## NCU04415 Stress response protein ish1, Neurospora crassa

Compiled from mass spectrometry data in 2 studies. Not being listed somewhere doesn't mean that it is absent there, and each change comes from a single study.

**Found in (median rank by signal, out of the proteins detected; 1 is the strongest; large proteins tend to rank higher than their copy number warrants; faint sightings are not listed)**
conidia	no. 120 of 3600 (1 study)
mycelium	no. 330 of 3600 (1 study)
cultured cells	no. 550 of 3600 (1 study)